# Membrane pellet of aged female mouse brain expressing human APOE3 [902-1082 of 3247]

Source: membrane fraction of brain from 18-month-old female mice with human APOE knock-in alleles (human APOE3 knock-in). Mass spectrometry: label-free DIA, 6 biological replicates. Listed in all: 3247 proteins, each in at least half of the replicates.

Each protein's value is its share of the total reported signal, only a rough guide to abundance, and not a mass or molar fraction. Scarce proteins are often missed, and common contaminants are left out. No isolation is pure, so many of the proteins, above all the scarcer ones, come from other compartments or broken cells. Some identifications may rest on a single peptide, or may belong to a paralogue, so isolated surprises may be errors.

gene,protein,abundance (%),detected in,known location
Abcb7,"Iron-sulfur clusters transporter ABCB7, mitochondrial",0.015,6/6,mitochondrion
Lactb,"Serine beta-lactamase-like protein LACTB, mitochondrial",0.015,6/6,mitochondrion
Pdk1,"[Pyruvate dehydrogenase (acetyl-transferring)] kinase isozyme 1, mitochondrial",0.015,6/6,mitochondrion
Pdk3,"[Pyruvate dehydrogenase (acetyl-transferring)] kinase isozyme 3, mitochondrial",0.015,6/6,mitochondrion
Park7,Parkinson disease protein 7 homolog,0.015,6/6,cell membrane and cytoplasm
Rap1a,Ras-related protein Rap-1A,0.015,6/6,cell membrane and cell junction
Mcu,"Calcium uniporter protein, mitochondrial",0.015,6/6,mitochondrion
Fau,Ubiquitin-like FUBI-ribosomal protein eS30 fusion protein,0.015,6/6,nucleus and cytoplasm
Rps2,Small ribosomal subunit protein uS5,0.015,6/6,cytoplasm and nucleus
Mtco1,Cytochrome c oxidase subunit 1,0.015,6/6,mitochondrion
Pabpc1,Polyadenylate-binding protein 1,0.015,6/6,cytoplasm and stress granule
Slc25a27,Mitochondrial uncoupling protein 4,0.015,6/6,mitochondrion and cell projection
Pcbp2,Poly(rC)-binding protein 2,0.015,6/6,nucleus and cytoplasm
Kcnj10,ATP-sensitive inward rectifier potassium channel 10,0.015,6/6,membrane and basolateral cell membrane
C2cd2l,Phospholipid transfer protein C2CD2L,0.015,6/6,endoplasmic reticulum and cell membrane
Psmc6,26S proteasome regulatory subunit 10B,0.015,6/6,cytoplasm and nucleus
Erp29,Endoplasmic reticulum resident protein 29,0.015,6/6,endoplasmic reticulum and melanosome
Gk2,Glycerol kinase 2,0.015,6/6,mitochondrion and cytoplasm
Hibch,"3-hydroxyisobutyryl-CoA hydrolase, mitochondrial",0.015,6/6,mitochondrion
Cpt2,"Carnitine O-palmitoyltransferase 2, mitochondrial",0.015,6/6,mitochondrion
Ncl,Nucleolin,0.015,6/6,nucleus and nucleolus
Psd3,PH and SEC7 domain-containing protein 3,0.015,6/6,cell membrane and cell projection
Cotl1,Coactosin-like protein,0.015,6/6,cytoplasm and cytoskeleton
Grm2,Metabotropic glutamate receptor 2,0.015,6/6,cell membrane and synapse
Ndufv3,"NADH dehydrogenase [ubiquinone] flavoprotein 3, mitochondrial",0.015,6/6,mitochondrion
Lonp1,"Lon protease homolog, mitochondrial",0.015,6/6,mitochondrion
Eno3,Beta-enolase,0.015,6/6,cytoplasm
Pgm2l1,"Glucose 1,6-bisphosphate synthase",0.015,6/6,cytoplasm and cytosol
Pfkl,"ATP-dependent 6-phosphofructokinase, liver type",0.015,6/6,cytoplasm
Rac3,Ras-related C3 botulinum toxin substrate 3,0.015,6/6,cytoplasm and endomembrane system
Lmnb1,Lamin-B1,0.015,6/6,nucleus
Stx7,Syntaxin-7,0.015,6/6,early endosome membrane
Cdk5,Cyclin-dependent kinase 5,0.015,6/6,nucleus and cytoplasm
Prkar1b,cAMP-dependent protein kinase type I-beta regulatory subunit,0.015,6/6,cell membrane
Dync1li1,Cytoplasmic dynein 1 light intermediate chain 1,0.015,6/6,cytoplasm and chromosome
Aldh18a1,Delta-1-pyrroline-5-carboxylate synthase,0.015,6/6,mitochondrion
Atp2a1,Sarcoplasmic/endoplasmic reticulum calcium ATPase 1,0.015,6/6,endoplasmic reticulum and sarcoplasmic reticulum membrane
Ggt7,Glutathione hydrolase 7,0.015,6/6,membrane
Adgrl1,Adhesion G protein-coupled receptor L1,0.015,6/6,cell membrane and cell projection
Nras,GTPase NRas,0.015,3/6,cell membrane and Golgi
Rps3,Small ribosomal subunit protein uS3,0.015,6/6,cytoplasm and nucleus
Syne1,Nesprin-1,0.015,6/6,nucleus and cytoplasm
Por,NADPH--cytochrome P450 reductase,0.015,6/6,endoplasmic reticulum
Tst,Thiosulfate sulfurtransferase,0.015,6/6,mitochondrion
Aldh1l1,Cytosolic 10-formyltetrahydrofolate dehydrogenase,0.015,6/6,cytoplasm and cytosol
RTRAF,"RNA transcription, translation and transport factor protein",0.015,6/6,nucleus and cytoplasm
Tspan7,Tetraspanin-7,0.014,6/6,membrane
Stxbp5,Syntaxin-binding protein 5,0.014,6/6,cytoplasm and cell membrane
Slc38a3,Sodium-coupled neutral amino acid transporter 3,0.014,6/6,cell membrane and basolateral cell membrane
Rack1,Small ribosomal subunit protein RACK1,0.014,6/6,cell membrane and cytoplasm
Dmtn,Dematin,0.014,6/6,cytoplasm and cytosol
Praf2,PRA1 family protein 2,0.014,6/6,endosome membrane
Psma7,Proteasome subunit alpha type-7,0.014,6/6,cytoplasm and nucleus
Srgap3,SLIT-ROBO Rho GTPase-activating protein 3,0.014,6/6,
Acsbg1,Long-chain-fatty-acid--CoA ligase ACSBG1,0.014,6/6,cytoplasm and cytoplasmic vesicle
Lamc1,Laminin subunit gamma-1,0.014,6/6,secreted and extracellular space
Hnrnpab,Heterogeneous nuclear ribonucleoprotein A/B,0.014,6/6,nucleus and cytoplasm
Cox6a1,"Cytochrome c oxidase subunit 6A1, mitochondrial",0.014,6/6,mitochondrion
Grpel1,"GrpE protein homolog 1, mitochondrial",0.014,6/6,mitochondrion
Faf2,FAS-associated factor 2,0.014,6/6,cytoplasm and lipid droplet
Cspg5,Chondroitin sulfate proteoglycan 5,0.014,6/6,cell membrane and synaptic cell membrane
Rab27a,Ras-related protein Rab-27A,0.014,3/6,membrane and melanosome
Ckm,Creatine kinase M-type,0.014,6/6,cytoplasm
Ehd3,EH domain-containing protein 3,0.014,6/6,recycling endosome membrane and cell membrane
Iqsec2,IQ motif and SEC7 domain-containing protein 2,0.014,6/6,cytoplasm
Pex5l,PEX5-related protein,0.014,6/6,cytoplasm and membrane
Pdcd6ip,Programmed cell death 6-interacting protein,0.014,6/6,cytoplasm and cytosol
Trappc10,Trafficking protein particle complex subunit 10,0.014,6/6,Golgi
Uqcr11,Cytochrome b-c1 complex subunit 10,0.014,6/6,mitochondrion
Hmox2,Heme oxygenase 2,0.014,6/6,microsome membrane and endoplasmic reticulum
Synj2bp,Synaptojanin-2-binding protein,0.014,6/6,mitochondrion and cytoplasm
Kctd12,BTB/POZ domain-containing protein KCTD12,0.014,6/6,presynaptic cell membrane and postsynaptic cell membrane
Rabl3,Rab-like protein 3,0.014,3/6,
Ptprs,Receptor-type tyrosine-protein phosphatase S,0.014,6/6,cell membrane and cell projection
Erlin2,Erlin-2,0.014,6/6,endoplasmic reticulum
Gabrg2,Gamma-aminobutyric acid receptor subunit gamma-2,0.014,6/6,postsynaptic cell membrane and cell membrane
Tcp1,T-complex protein 1 subunit alpha,0.014,6/6,cytoplasm and cytosol
Tmed10,Transmembrane emp24 domain-containing protein 10,0.014,6/6,endoplasmic reticulum and Golgi
Dpysl5,Dihydropyrimidinase-related protein 5,0.014,6/6,cytoplasm
Farsb,Phenylalanine--tRNA ligase beta subunit,0.014,6/6,cytoplasm
Tln1,Talin-1,0.014,6/6,cell projection and ruffle membrane
Vps26b,Vacuolar protein sorting-associated protein 26B,0.014,6/6,cytoplasm and membrane
Armc10,Armadillo repeat-containing protein 10,0.014,6/6,endoplasmic reticulum and mitochondrion
Etfdh,"Electron transfer flavoprotein-ubiquinone oxidoreductase, mitochondrial",0.014,6/6,mitochondrion
St13,Hsc70-interacting protein,0.014,6/6,cytoplasm
Gad1,Glutamate decarboxylase 1,0.014,6/6,
Alb,Albumin,0.014,6/6,secreted
Cbr1,Carbonyl reductase [NADPH] 1,0.014,6/6,cytoplasm
Mapk1,Mitogen-activated protein kinase 1,0.014,6/6,cytoplasm and cytoskeleton
Clta,Clathrin light chain A,0.014,6/6,cytoplasmic vesicle membrane and membrane
Eif5a,Eukaryotic translation initiation factor 5A-1,0.014,6/6,cytoplasm and nucleus
Fahd2a,"Oxaloacetate tautomerase Fahd2a, mitochondrial",0.014,6/6,mitochondrion
Myh11,Myosin-11,0.014,6/6,melanosome and cytoplasm
Glod4,Glyoxalase domain-containing protein 4,0.014,6/6,mitochondrion
Rps14,Small ribosomal subunit protein uS11,0.014,6/6,cytoplasm and nucleus
Fam162a,Protein FAM162A,0.014,6/6,mitochondrion
Ank1,Ankyrin-1,0.014,6/6,cytoplasm and cytoskeleton
Vps13c,Intermembrane lipid transfer protein VPS13C,0.014,6/6,mitochondrion and lipid droplet
Shank1,SH3 and multiple ankyrin repeat domains protein 1,0.014,6/6,cytoplasm and synapse
Arfgef3,Brefeldin A-inhibited guanine nucleotide-exchange protein 3,0.014,6/6,cytoplasmic vesicle and secretory vesicle
Pdcd6,Programmed cell death protein 6,0.013,6/6,endoplasmic reticulum and cytoplasmic vesicle
Ddx1,ATP-dependent RNA helicase DDX1,0.013,6/6,nucleus and cytoplasm
Gng2,Guanine nucleotide-binding protein G(I)/G(S)/G(O) subunit gamma-2,0.013,6/6,cell membrane
Rpl24,Large ribosomal subunit protein eL24,0.013,6/6,cytoplasm
Vcl,Vinculin,0.013,6/6,cell membrane and cell junction
Prkar1a,cAMP-dependent protein kinase type I-alpha regulatory subunit,0.013,6/6,cell membrane
Iars2,"Isoleucine--tRNA ligase, mitochondrial",0.013,6/6,mitochondrion
Ccny,Cyclin-Y,0.013,6/6,cell membrane
Ptbp2,Polypyrimidine tract-binding protein 2,0.013,6/6,nucleus
Gnal,Guanine nucleotide-binding protein G(olf) subunit alpha,0.013,6/6,cell membrane
Gsk3b,Glycogen synthase kinase-3 beta,0.013,6/6,cytoplasm and nucleus
Vps45,Vacuolar protein sorting-associated protein 45,0.013,6/6,Golgi and endosome membrane
Kcnma1,Calcium-activated potassium channel subunit alpha-1,0.013,6/6,cell membrane
Rpl17,Large ribosomal subunit protein uL22,0.013,6/6,cytoplasm
Fbxo2,F-box only protein 2,0.013,6/6,cytoplasm and microsome membrane
Eif3f,Eukaryotic translation initiation factor 3 subunit F,0.013,6/6,cytoplasm
Slc25a10,Mitochondrial dicarboxylate carrier,0.013,6/6,mitochondrion
Eci1,"Enoyl-CoA delta isomerase 1, mitochondrial",0.013,6/6,mitochondrion
Tubb1,Tubulin beta-1 chain,0.013,6/6,cytoplasm and cytoskeleton
Pgm1,Phosphoglucomutase-1,0.013,6/6,cytoplasm
Unc13a,Protein unc-13 homolog A,0.013,6/6,cytoplasm and cell membrane
Tecr,Very-long-chain enoyl-CoA reductase,0.013,6/6,endoplasmic reticulum
Hdhd2,Haloacid dehalogenase-like hydrolase domain-containing protein 2,0.013,6/6,
Nup133,Nuclear pore complex protein Nup133,0.013,6/6,nucleus and nuclear pore complex
Bcs1l,Mitochondrial chaperone BCS1,0.013,6/6,mitochondrion
Itgb1,Integrin beta-1,0.013,6/6,cell membrane and cell projection
Ttyh3,Protein tweety homolog 3,0.013,6/6,cell membrane
Enpp6,Glycerophosphocholine cholinephosphodiesterase ENPP6,0.013,6/6,cell membrane
Abcb8,Mitochondrial potassium channel ATP-binding subunit,0.013,6/6,mitochondrion
Dnaja2,DnaJ homolog subfamily A member 2,0.013,6/6,membrane
Nrxn1,Neurexin-1,0.013,6/6,presynaptic cell membrane
Rps6,Small ribosomal subunit protein eS6,0.013,6/6,cytoplasm and nucleus
Arhgap1,Rho GTPase-activating protein 1,0.013,6/6,cytoplasm
Picalm,Phosphatidylinositol-binding clathrin assembly protein,0.013,6/6,cell membrane and membrane
Kalrn,Kalirin,0.013,6/6,cytoplasm and cytoskeleton
Cacnb4,Voltage-dependent L-type calcium channel subunit beta-4,0.013,6/6,
Mpst,3-mercaptopyruvate sulfurtransferase,0.013,6/6,cytoplasm and mitochondrion
Mpc2,Mitochondrial pyruvate carrier 2,0.013,6/6,mitochondrion
Arvcf,Splicing regulator ARVCF,0.013,6/6,cell junction and adherens junction
Chmp4c,Charged multivesicular body protein 4c,0.013,6/6,cytoplasm and cytosol
Rasal1,RasGAP-activating-like protein 1,0.013,6/6,
Clasp1,CLIP-associating protein 1,0.013,6/6,cytoplasm and cytoskeleton
Arhgef2,Rho guanine nucleotide exchange factor 2,0.013,6/6,cytoplasm and cytoskeleton
Nptxr,Neuronal pentraxin receptor,0.013,6/6,membrane
Bag6,Large proline-rich protein BAG6,0.013,6/6,cytoplasm and cytosol
Celf2,CUGBP Elav-like family member 2,0.013,6/6,nucleus and cytoplasm
Pals2,Protein PALS2,0.013,6/6,membrane
Psat1,Phosphoserine aminotransferase,0.013,6/6,
Gabbr2,Gamma-aminobutyric acid type B receptor subunit 2,0.013,6/6,cell membrane and postsynaptic cell membrane
Hnrnph2,Heterogeneous nuclear ribonucleoprotein H2,0.013,6/6,nucleus and nucleoplasm
Pfn1,Profilin-1,0.013,6/6,cytoplasm and cytoskeleton
Slc27a4,Long-chain fatty acid transport protein 4,0.013,6/6,endoplasmic reticulum
Mt-Cyb,Cytochrome b,0.013,6/6,mitochondrion
Scn2a,Sodium channel protein type 2 subunit alpha,0.013,6/6,cell membrane
Acadvl,"Very long-chain specific acyl-CoA dehydrogenase, mitochondrial",0.013,6/6,mitochondrion
Adcy1,Adenylate cyclase type 1,0.013,6/6,membrane and cell membrane
Ptpra,Receptor-type tyrosine-protein phosphatase alpha,0.012,6/6,cell membrane and cell junction
Gria1,Glutamate receptor 1,0.012,6/6,cell membrane and endoplasmic reticulum
Fth1,Ferritin heavy chain,0.012,6/6,cytoplasm and cytoplasmic vesicle
Abcg2,Broad substrate specificity ATP-binding cassette transporter ABCG2,0.012,6/6,cell membrane and apical cell membrane
Exog,"Nuclease EXOG, mitochondrial",0.012,6/6,mitochondrion
Eef1b,Elongation factor 1-beta,0.012,6/6,
P4hb,Protein disulfide-isomerase,0.012,6/6,endoplasmic reticulum and melanosome
Wasf1,Actin-binding protein WASF1,0.012,6/6,cytoplasm and cytoskeleton
Clu,Clusterin,0.012,6/6,secreted and nucleus
Rhob,Rho-related GTP-binding protein RhoB,0.012,6/6,late endosome membrane and cell membrane
Rida,2-iminobutanoate/2-iminopropanoate deaminase,0.012,6/6,cytoplasm and nucleus
Plxna4,Plexin-A4,0.012,6/6,cell membrane
Pccb,"Propionyl-CoA carboxylase beta chain, mitochondrial",0.012,6/6,mitochondrion
Hapln4,Hyaluronan and proteoglycan link protein 4,0.012,6/6,secreted and extracellular space
Tpd52l2,Tumor protein D54,0.012,6/6,
Ahcyl2,Putative adenosylhomocysteinase 3,0.012,6/6,cytoplasm and microsome
Kpna3,Importin subunit alpha-4,0.012,6/6,cytoplasm and nucleus
Prune1,Exopolyphosphatase PRUNE1,0.012,6/6,cytoplasm and nucleus
Wfs1,Wolframin,0.012,6/6,endoplasmic reticulum and cytoplasmic vesicle
Rpl9,Large ribosomal subunit protein uL6,0.012,6/6,cytoplasm
Eps15l1,Epidermal growth factor receptor substrate 15-like 1,0.012,6/6,cell membrane and nucleus
Txn,Thioredoxin,0.012,6/6,nucleus and cytoplasm
Cap2,Adenylyl cyclase-associated protein 2,0.012,6/6,cell membrane
Lxn,Latexin,0.012,6/6,cytoplasm
Pcyox1,Prenylcysteine oxidase 1,0.012,6/6,lysosome